valS, Valine--tRNA ligase in Escherichia coli

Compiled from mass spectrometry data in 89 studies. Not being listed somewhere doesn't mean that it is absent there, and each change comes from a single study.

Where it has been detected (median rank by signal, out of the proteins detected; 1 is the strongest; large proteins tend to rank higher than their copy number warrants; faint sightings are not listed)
- cultured cells (Escherichia coli with Escherichia virus T7) [no. 97 of 2700 (1 study)]
- cultured cells (Escherichia coli with Piromyces finnis) [no. 150 of 1600 (1 study)]
- cultured cells [no. 180 of 1600 (74 studies, middle half 120 to 250)]
- cultured cells (Escherichia coli with Eggerthella lenta) [no. 220 of 1300 (1 study)]
- biofilm [no. 350 of 2100 (2 studies, 270 to 430)]
- biofilm (Proteus mirabilis with Escherichia coli) [no. 570 of 5300 (1 study)]
- biofilm (Proteus mirabilis with Escherichia coli with Enterococcus faecalis) [no. 670 of 5700 (1 study)]
- cultured cells (Escherichia coli with Escherichia phage hildybeyeler) [no. 450 of 2400 (1 study)]
- adhered cells [no. 690 of 1000 (1 study)]
- SNU-C5 cells (Homo sapiens with Escherichia coli) [no. 3100 of 9100 (1 study)]

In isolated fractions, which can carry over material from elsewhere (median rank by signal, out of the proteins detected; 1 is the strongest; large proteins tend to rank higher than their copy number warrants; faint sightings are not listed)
- cultured cells, OOPS interphase [no. 45 of 1100 (1 study)]
- culture medium (Escherichia phage lambda with Escherichia coli) [no. 74 of 1500 (1 study)]
- cultured cells, 30S ribosomal particles [no. 82 of 1000 (1 study)]
- cultured cells, 20S particles [no. 93 of 1100 (1 study)]
- cultured cells, biomineralized gold nanoparticles [no. 55 of 230 (1 study)]
- cultured cells, Tris-soluble fraction [no. 120 of 830 (1 study)]
- cultured cells, soluble high molecular weight fraction [no. 200 of 1800 (1 study)]
- cultured cells, 40S particles [no. 180 of 1000 (1 study)]
- cultured cells, inclusion bodies [no. 200 of 1100 (1 study)]
- cultured cells, soluble fraction [no. 310 of 2100 (1 study)]
- cultured cells, membrane vesicles [no. 280 of 1500 (1 study)]
- cultured cells, membrane vesicles, gradient fraction 10 [no. 240 of 1100 (1 study)]
- cultured cells, insoluble fraction [no. 290 of 1500 (2 studies, 270 to 310)]
- cultured cells, 50S ribosomal particles [no. 220 of 860 (1 study)]
- cultured cells, extracellular vesicles [no. 220 of 750 (1 study)]
- cultured cells, membrane vesicles, gradient fraction 8 [no. 360 of 2000 (1 study)]
- cultured cells, membrane vesicles, gradient fraction 11 [no. 400 of 1900 (1 study)]
- cultured cells, membrane vesicles, gradient fraction 7 [no. 420 of 2000 (1 study)]
- cultured cells, membrane vesicles, gradient fraction 6 [no. 490 of 2000 (1 study)]
- cultured cells, protein aggregates [no. 550 of 2400 (1 study)]
- cultured cells, membranes [no. 510 of 2000 (1 study)]
- cultured cells, membrane vesicles, gradient fraction 5 [no. 590 of 2000 (1 study)]

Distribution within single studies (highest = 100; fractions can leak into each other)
- fractions of cultured cells: membrane vesicles 100, membrane vesicles, gradient fraction 8 97, membrane vesicles, gradient fraction 10 86, membrane vesicles, gradient fraction 7 82, down to membrane vesicles, gradient fraction 3 53
- fractions of cultured cells: Tris-soluble fraction 100, Tris/Triton X-100-soluble fraction 4

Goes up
- 90 min outgrowth vs stationary phase (0 min), in Escherichia coli K-12 cells growing in LB: 1.7× (n=2)
- glucose plus casamino acids vs glucose only, strain LY177, in Escherichia coli cells grown in M9 minimal medium: 1.7× (n=3)
- evolved clones after 18 rounds of adaptive evolution vs starting unevolved strain, in engineered fermentation-deficient Escherichia coli CM15 strain expressing the rBOX fatty-alcohol pathway, grown on glucose in M9 medium: 2.1× (n=3)
- EPEC-0 infection (2 h) vs uninfected, in human SNU-C5 colorectal cancer cells: 5× (n=2)
- EPEC-1 infection (2 h) vs uninfected, in human SNU-C5 colorectal cancer cells: 23× (n=2)
- EPEC-2 infection (2 h) vs uninfected, in human SNU-C5 colorectal cancer cells: 19× (n=2)
- EPEC-1 TirAA infection (2 h) vs uninfected, in human SNU-C5 colorectal cancer cells: 27× (n=2)

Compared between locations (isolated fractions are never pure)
- Tris/Triton X-100-soluble fraction vs Tris-soluble fraction, in Escherichia coli K-12 MG1655 cells grown in LB to early stationary phase: 17× lower (n=3)
- outer membrane vesicles vs parent whole bacteria, in Escherichia coli cultured cells: 1.6× lower (n=3)